**Felis catus DNA-(apurinic or apyrimidinic site) endonuclease (APEX1)**

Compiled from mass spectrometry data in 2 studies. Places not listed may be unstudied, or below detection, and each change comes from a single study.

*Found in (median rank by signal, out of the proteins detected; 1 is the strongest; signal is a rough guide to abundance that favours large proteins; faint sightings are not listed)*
oocytes — no. 840 of 3200 (1 study)
renal medulla — no. 770 of 2400 (1 study)
renal cortex — no. 940 of 2600 (1 study)